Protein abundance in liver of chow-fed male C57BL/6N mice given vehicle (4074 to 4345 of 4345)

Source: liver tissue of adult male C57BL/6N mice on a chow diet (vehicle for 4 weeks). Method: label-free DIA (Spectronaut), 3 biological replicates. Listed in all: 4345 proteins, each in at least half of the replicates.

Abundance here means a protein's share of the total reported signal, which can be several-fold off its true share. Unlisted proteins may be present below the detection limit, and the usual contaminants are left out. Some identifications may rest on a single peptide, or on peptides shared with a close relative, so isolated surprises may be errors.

Gene,Protein,Abundance (ppm),Detected in
Inf2,Inverted formin-2,3.7,3/3
Arhgap12,Rho GTPase-activating protein 12,3.7,3/3
Mtif2,"Translation initiation factor IF-2, mitochondrial",3.7,3/3
Tmcc1,Transmembrane and coiled-coil domains protein 1,3.7,3/3
Tcof1,Treacle protein,3.7,3/3
Eif1ax,"Eukaryotic translation initiation factor 1A, X-chromosomal",3.7,3/3
Niban1,Protein Niban 1,3.7,3/3
Serpinb6c,"Serine (or cysteine) peptidase inhibitor, clade B, member 6c",3.7,3/3
Serpina10,Protein Z-dependent protease inhibitor,3.7,3/3
Rnf5,E3 ubiquitin-protein ligase RNF5,3.7,3/3
Nudt16l1,Tudor-interacting repair regulator protein,3.7,3/3
Rbbp6,E3 ubiquitin-protein ligase RBBP6,3.7,3/3
Optn,Optineurin,3.6,3/3
Galnt2,Polypeptide N-acetylgalactosaminyltransferase 2,3.6,3/3
Nat10,RNA cytidine acetyltransferase,3.6,3/3
Gpihbp1,Glycosylphosphatidylinositol-anchored high density lipoprotein-binding protein 1,3.6,3/3
Cd163,Scavenger receptor cysteine-rich type 1 protein M130,3.6,3/3
Ddhd2,Triacylglycerol hydrolase DDHD2,3.6,3/3
Gjb2,Gap junction beta-2 protein,3.6,3/3
Smad2,Mothers against decapentaplegic homolog 2,3.6,3/3
Ccny,Cyclin-Y,3.6,3/3
Ttc32,Tetratricopeptide repeat protein 32,3.6,3/3
Ylpm1,YLP motif-containing protein 1,3.6,3/3
Igfbp7,Insulin-like growth factor-binding protein 7,3.6,3/3
Otud7b/Otud7a,OTU domain-containing protein 7B,3.6,3/3
Coq8b,"Atypical kinase COQ8B, mitochondrial",3.6,3/3
Wdtc1,WD and tetratricopeptide repeats protein 1,3.5,3/3
Ccdc43,Coiled-coil domain-containing protein 43,3.5,3/3
Becn1,Beclin-1,3.5,3/3
H2-Aa,"H-2 class II histocompatibility antigen, A-B alpha chain",3.5,3/3
Wrnip1,ATPase WRNIP1,3.5,3/3
Cd151,CD151 antigen,3.5,3/3
Ubqln4,Ubiquilin-4,3.5,3/3
Trim14,Tripartite motif-containing protein 14,3.5,3/3
Myo9b,Unconventional myosin-IXb,3.5,3/3
Pars2,"Probable proline--tRNA ligase, mitochondrial",3.5,3/3
Fam25a,Protein FAM25A,3.5,3/3
Nfxl1,"Nuclear transcription factor, X-box binding-like 1",3.5,3/3
Isy1,Pre-mRNA-splicing factor ISY1 homolog,3.5,3/3
Ddx56,Probable ATP-dependent RNA helicase DDX56,3.5,3/3
Cyb5r1,NADH-cytochrome b5 reductase 1,3.4,3/3
Adprh,ADP-ribosylhydrolase ARH1,3.4,2/3
Xpo5,Exportin-5,3.4,3/3
Vps51,Vacuolar protein sorting-associated protein 51 homolog,3.4,3/3
Pus10,tRNA pseudouridine synthase Pus10,3.4,3/3
Stx16,Syntaxin-16,3.4,3/3
Atg9a,Autophagy-related protein 9A,3.4,3/3
Galnt1,Polypeptide N-acetylgalactosaminyltransferase 1,3.4,3/3
Phka1,"Phosphorylase b kinase regulatory subunit alpha, skeletal muscle isoform",3.4,3/3
Micu1,"Calcium uptake protein 1, mitochondrial",3.4,3/3
Bysl,Bystin,3.4,3/3
Exosc3,Exosome complex component RRP40,3.4,3/3
Naa38,"N-alpha-acetyltransferase 38, NatC auxiliary subunit",3.4,3/3
Igfbp4,Insulin-like growth factor-binding protein 4,3.4,3/3
Paxbp1,PAX3- and PAX7-binding protein 1,3.4,3/3
Dpt,Dermatopontin,3.3,3/3
Nr1d1,Nuclear receptor subfamily 1 group D member 1,3.3,3/3
Sbf1,Myotubularin-related protein 5,3.3,3/3
B3gat3,Galactosylgalactosylxylosylprotein 3-beta-glucuronosyltransferase 3,3.3,3/3
Zc3hc1,Zinc finger C3HC-type protein 1,3.3,3/3
2310061I04Rik,RIKEN cDNA 2310061I04 gene,3.3,3/3
Ube2q1,Ubiquitin-conjugating enzyme E2 Q1,3.3,3/3
Ppfia1,Ppfia1 protein,3.3,3/3
Ptdss1,Phosphatidylserine synthase 1,3.3,3/3
Coq10b,"Coenzyme Q-binding protein COQ10 homolog B, mitochondrial",3.3,3/3
Smap,Small acidic protein,3.3,3/3
Wtap,Pre-mRNA-splicing regulator WTAP,3.3,3/3
Slc43a3,Equilibrative nucleobase transporter 1,3.2,3/3
Armc6,Armadillo repeat-containing protein 6,3.2,3/3
Ints5,Integrator complex subunit 5,3.2,3/3
Alkbh3,Alpha-ketoglutarate-dependent dioxygenase alkB homolog 3,3.2,3/3
Trmu,Mitochondrial tRNA-specific 2-thiouridylase 1,3.2,3/3
Pecam1,Platelet endothelial cell adhesion molecule,3.2,3/3
Pigt,GPI-anchor transamidase component PIGT,3.2,3/3
Tomm6,Mitochondrial import receptor subunit TOM6 homolog,3.1,3/3
Uqcc1,Ubiquinol-cytochrome c reductase complex assembly factor 1,3.1,2/3
Hscb,Iron-sulfur cluster co-chaperone protein HscB,3.1,3/3
Tbl1xr1/Tbl1x,F-box-like/WD repeat-containing protein TBL1XR1,3.1,3/3
Hook1,Protein Hook homolog 1,3.1,3/3
Mars2,"Methionine--tRNA ligase, mitochondrial",3.1,3/3
Rbm28,RNA-binding protein 28,3.1,3/3
Aftph,Aftiphilin,3.1,3/3
Riox2,Ribosomal oxygenase 2,3.1,3/3
Mcam,Cell surface glycoprotein MUC18,3.1,3/3
Kntc1,Kinetochore-associated protein 1,3.1,2/3
Tars3,"Threonine--tRNA ligase 2, cytoplasmic",3,3/3
Slc25a32,Solute carrier family 25 member 32,3,3/3
Gcc2,GRIP and coiled-coil domain-containing protein 2,3,3/3
Ppil2,RING-type E3 ubiquitin-protein ligase PPIL2,3,3/3
Umad1,UMAP1-MVP12 associated (UMA) domain containing 1,3,3/3
Ppp1r11,E3 ubiquitin-protein ligase PPP1R11,3,3/3
Immp1l,Mitochondrial inner membrane protease subunit 1,3,3/3
Fam50a,Protein FAM50A,3,3/3
Vps4a,Vacuolar protein sorting-associated protein 4A,3,3/3
Dock7,Dedicator of cytokinesis protein 7,3,3/3
Tspan31,Tetraspanin-31,3,3/3
Smarcd2,SWI/SNF-related matrix-associated actin-dependent regulator of chromatin subfamily D member 2,3,3/3
Chchd5,Coiled-coil-helix-coiled-coil-helix domain-containing protein 5,3,3/3
Arfgap3,ADP-ribosylation factor GTPase-activating protein 3,2.9,3/3
Uqcc5,Ubiquinol-cytochrome c reductase complex assembly factor 5,2.9,3/3
Gucy1b1,Guanylate cyclase soluble subunit beta-1,2.9,3/3
Ltn1,E3 ubiquitin-protein ligase listerin,2.9,3/3
5730455P16Rik,Protein Njmu-R1,2.9,3/3
Dhrsx,Polyprenol dehydrogenase,2.9,3/3
Alg3,"Dol-P-Man:Man(5)GlcNAc(2)-PP-Dol alpha-1,3-mannosyltransferase",2.9,3/3
Lsm1,U6 snRNA-associated Sm-like protein LSm1,2.9,3/3
Saraf,Store-operated calcium entry-associated regulatory factor,2.9,3/3
Arln,Sarcoplasmic/endoplasmic reticulum calcium ATPase regulator ARLN,2.9,3/3
TCAIM,"T-cell activation inhibitor, mitochondrial",2.9,3/3
Pnpla7,Patatin-like phospholipase domain-containing protein 7,2.9,3/3
Man1a2,"Mannosyl-oligosaccharide 1,2-alpha-mannosidase IB",2.9,3/3
Fermt3,Fermitin family homolog 3,2.9,3/3
Gatb,"Glutamyl-tRNA(Gln) amidotransferase subunit B, mitochondrial",2.8,3/3
Ppcdc,Phosphopantothenoylcysteine decarboxylase,2.8,3/3
Chpt1,Cholinephosphotransferase 1,2.8,3/3
Rabep2,Rab GTPase-binding effector protein 2,2.8,3/3
Bms1,"BMS1 homolog, ribosome assembly protein (Yeast)",2.8,3/3
Seh1l,Nucleoporin SEH1,2.8,3/3
Ints7,Integrator complex subunit 7,2.8,3/3
Afg2a,ATPase family gene 2 protein homolog A,2.8,3/3
Bckdk,Branched-chain alpha-ketoacid dehydrogenase kinase,2.8,3/3
Ugt2a2/Ugt2a1,UDP-glucuronosyltransferase 2A2,2.8,3/3
Arl6ip4,ADP-ribosylation factor-like protein 6-interacting protein 4,2.8,3/3
Mtfmt,"Methionyl-tRNA formyltransferase, mitochondrial",2.7,3/3
Igkv1-135,Immunoglobulin kappa variable 1-135,2.7,3/3
Unc45a,Protein unc-45 homolog A,2.7,3/3
Ttc33,Tetratricopeptide repeat protein 33,2.7,3/3
Mtrex,Exosome RNA helicase MTR4,2.7,3/3
Mgmt,Methylated-DNA--protein-cysteine methyltransferase,2.7,3/3
Smarca4/Smarca2,SWI/SNF-related matrix-associated actin-dependent regulator of chromatin subfamily A member 4,2.7,3/3
Gnpat,Dihydroxyacetone phosphate acyltransferase,2.7,3/3
Pi4kb,Phosphatidylinositol 4-kinase beta,2.7,3/3
Thoc1,THO complex subunit 1,2.7,3/3
Aaas,Aladin,2.7,3/3
Fbxo21,F-box only protein 21,2.7,3/3
Xaf1,XIAP-associated factor 1,2.7,3/3
Fastkd2,"FAST kinase domain-containing protein 2, mitochondrial",2.6,3/3
Q91Z58,Uncharacterized protein C6orf132 homolog,2.6,3/3
Abcd2,ATP-binding cassette sub-family D member 2,2.6,3/3
Prmt3,Protein arginine N-methyltransferase 3,2.6,3/3
Mphosph10,U3 small nucleolar ribonucleoprotein protein MPP10,2.6,3/3
Hemk2,Methyltransferase HEMK2,2.6,3/3
Cd74,H-2 class II histocompatibility antigen gamma chain,2.6,3/3
Cpsf7,Cleavage and polyadenylation specificity factor subunit 7,2.6,3/3
Znrf2,E3 ubiquitin-protein ligase ZNRF2,2.6,3/3
Stk16,Serine/threonine-protein kinase 16,2.6,3/3
Dhx16,Pre-mRNA-splicing factor ATP-dependent RNA helicase DHX16,2.6,3/3
Cnot10,CCR4-NOT transcription complex subunit 10,2.6,3/3
Igfbp2,Insulin-like growth factor-binding protein 2,2.6,3/3
Raver1,Ribonucleoprotein PTB-binding 1,2.6,3/3
Nisch,Nischarin,2.6,3/3
Acap2,"Arf-GAP with coiled-coil, ANK repeat and PH domain-containing protein 2",2.5,3/3
Ubr1,E3 ubiquitin-protein ligase UBR1,2.5,3/3
Plekho2,Pleckstrin homology domain-containing family O member 2,2.5,3/3
Ndc1,Nucleoporin NDC1,2.5,3/3
Prkd3,Serine/threonine-protein kinase D3,2.5,3/3
Slc9a1,Sodium/hydrogen exchanger 1,2.5,3/3
Nelfa,Negative elongation factor A,2.4,3/3
Eloa,Elongin-A,2.4,3/3
Maged1,Melanoma-associated antigen D1,2.4,3/3
Fxr2,RNA-binding protein FXR2,2.4,3/3
Smim8,Small integral membrane protein 8,2.4,3/3
Wdr18,WD repeat-containing protein 18,2.4,3/3
Slc12a7,Solute carrier family 12 member 7,2.4,3/3
Clasp2,CLIP-associating protein 2,2.4,3/3
Tfrc,Transferrin receptor protein 1,2.3,3/3
Chm,Rab proteins geranylgeranyltransferase component A,2.3,3/3
Ncbp3,Nuclear cap-binding protein subunit 3,2.3,3/3
Micu2,"Calcium uptake protein 2, mitochondrial",2.3,3/3
Ints3,Integrator complex subunit 3,2.3,3/3
Vps37b,Vacuolar protein sorting-associated protein 37B,2.3,3/3
Cdc123,Translation initiation factor eIF2 assembly protein,2.3,3/3
C2,Complement C2,2.3,3/3
Cgrrf1,Cell growth regulator with RING finger domain protein 1,2.3,3/3
Rsrc1,Serine/Arginine-related protein 53,2.3,3/3
Ikbkb,Inhibitor of nuclear factor kappa-B kinase subunit beta,2.2,3/3
C1qc,Complement C1q subcomponent subunit C,2.2,3/3
Ighv7-1,Immunoglobulin heavy variable 7-1,2.2,3/3
Arhgap5,Rho GTPase-activating protein 5,2.2,3/3
Tbl3,Transducin beta-like protein 3,2.2,3/3
Lama5,Laminin subunit alpha-5,2.2,3/3
Nosip,Nitric oxide synthase-interacting protein,2.2,3/3
Acnat2,Acyl-coenzyme A amino acid N-acyltransferase 2,2.2,3/3
Zfyve19,Abscission/NoCut checkpoint regulator,2.2,3/3
Zfpl1,Zinc finger protein-like 1,2.2,3/3
Ighv5-16,Immunoglobulin heavy variable 5-16,2.2,3/3
F5,Coagulation factor V,2.1,3/3
Ndst1,Bifunctional heparan sulfate N-deacetylase/N-sulfotransferase 1,2.1,3/3
Cpeb4,Cytoplasmic polyadenylation element-binding protein 4,2.1,3/3
Camsap3,Calmodulin-regulated spectrin-associated protein 3,2,3/3
Cln3,Battenin,2,3/3
Alg9,"Alpha-1,2-mannosyltransferase ALG9",2,3/3
Sin3a,Paired amphipathic helix protein Sin3a,2,3/3
Slc43a1,Large neutral amino acids transporter small subunit 3,2,3/3
Tmf1,TATA element modulatory factor,2,3/3
Sbno1,Protein strawberry notch homolog 1,2,3/3
Ormdl1,ORM1-like protein 1,2,3/3
Sirt4,"NAD-dependent protein lipoamidase sirtuin-4, mitochondrial",2,3/3
Ankle2,Ankyrin repeat and LEM domain-containing protein 2,1.9,3/3
Atp6ap1,V-type proton ATPase subunit S1,1.9,3/3
Rnf149,E3 ubiquitin-protein ligase RNF149,1.9,3/3
Col6a5,Collagen alpha-5(VI) chain,1.9,3/3
Ints14,Integrator complex subunit 14,1.9,3/3
Agrn,Agrin,1.9,3/3
Stxbp1,Syntaxin-binding protein 1,1.8,3/3
Myo5b,Unconventional myosin-Vb,1.8,3/3
Rhod,Rho-related GTP-binding protein RhoD,1.8,3/3
Sharpin,Sharpin,1.8,3/3
Mt1,Metallothionein-1,1.8,3/3
Rragd/Rragc,Ras-related GTP-binding protein D,1.7,3/3
Ipo8,Importin-8,1.7,3/3
Tmem102,Transmembrane protein 102,1.7,3/3
F8a1,40-kDa huntingtin-associated protein,1.7,3/3
Ube4b,Ubiquitin conjugation factor E4 B,1.7,3/3
Hmgcr,3-hydroxy-3-methylglutaryl-coenzyme A reductase,1.7,3/3
Fbn1,Fibrillin-1,1.7,3/3
Phaf1,Phagosome assembly factor 1,1.7,3/3
Kptn,KICSTOR complex protein kaptin,1.7,3/3
Slc38a10,Solute carrier family 38 member 10,1.6,3/3
Inip,SOSS complex subunit C,1.6,3/3
Vps37c,Vacuolar protein sorting-associated protein 37C,1.6,3/3
Siglec1,Sialoadhesin,1.5,3/3
Ercc2,General transcription and DNA repair factor IIH helicase subunit XPD,1.5,3/3
Serpina11,Serpin A11,1.5,3/3
Klhdc10,Kelch domain-containing protein 10,1.5,3/3
Fgd6,"FYVE, RhoGEF and PH domain-containing protein 6",1.5,3/3
Sparcl1,SPARC-like protein 1,1.5,3/3
Znf22,Zinc finger protein 22,1.5,3/3
Fmod,Fibromodulin,1.5,2/3
Polrmt,"DNA-directed RNA polymerase, mitochondrial",1.5,3/3
Raet1a/Raet1b/Raet1c/…,Retinoic acid early-inducible protein 1-alpha,1.5,3/3
Mtrf1,"Peptide chain release factor 1, mitochondrial",1.4,3/3
Herc2,E3 ubiquitin-protein ligase HERC2,1.4,3/3
Heatr1,HEAT repeat-containing protein 1,1.4,3/3
Akap9,A-kinase anchor protein 9,1.4,2/3
Cdh13,Cadherin-13,1.3,3/3
Tsc22d2,TSC22 domain family protein 2,1.3,3/3
B4galt7,"Beta-1,4-galactosyltransferase 7",1.3,3/3
Zyg11b,Protein zyg-11 homolog B,1.3,3/3
Hk3,Hexokinase-3,1.3,3/3
Angel2,Protein angel homolog 2,1.3,3/3
Apcs,Serum amyloid P-component,1.2,3/3
Trrap,Transformation/transcription domain-associated protein,1.2,3/3
Csnk1g3,Casein kinase I isoform gamma-3,1.2,3/3
Map7d1,MAP7 domain-containing protein 1,1.2,3/3
Noc4l,Nucleolar complex protein 4 homolog,1.2,3/3
Hgfac,Hepatocyte growth factor activator serine protease,1.1,3/3
Rab8b,Ras-related protein Rab-8B,1.1,3/3
Specc1l,Cytospin-A,1.1,3/3
Ndufaf5,"Arginine-hydroxylase NDUFAF5, mitochondrial",1.1,2/3
Secisbp2,Selenocysteine insertion sequence-binding protein 2,1.1,3/3
Gcgr,Glucagon receptor,1.1,3/3
Gpat3,Glycerol-3-phosphate acyltransferase 3,1,3/3
Khdc4,KH homology domain-containing protein 4,1,3/3
Ddx27,Probable ATP-dependent RNA helicase DDX27,1,3/3
Anxa13,Annexin A13,1,3/3
Dgat2,Diacylglycerol O-acyltransferase 2,1,3/3
Erg,Transcriptional regulator ERG,0.93,2/3
Heatr6,HEAT repeat-containing protein 6,0.92,3/3
Itfg1,T-cell immunomodulatory protein,0.88,3/3
Tmppe,Transmembrane protein with metallophosphoesterase domain,0.86,3/3
Wdr73,Integrator complex assembly factor WDR73,0.84,3/3
Dcp1a,mRNA-decapping enzyme 1A,0.84,3/3
Xiap,E3 ubiquitin-protein ligase XIAP,0.83,3/3
Tbc1d2b,TBC1 domain family member 2B,0.82,2/3
Daam1,Disheveled-associated activator of morphogenesis 1,0.79,3/3
Q0VG49,Uncharacterized protein C15orf61 homolog,0.73,2/3
Nol8,Nucleolar protein 8,0.52,3/3
Rmnd5a,E3 ubiquitin-protein ligase RMND5A,0.51,2/3
Ifrd2,Interferon-related developmental regulator 2,0.46,3/3
Man1b1,"Endoplasmic reticulum mannosyl-oligosaccharide 1,2-alpha-mannosidase",0.4,2/3
Fastkd5,"FAST kinase domain-containing protein 5, mitochondrial",0.17,2/3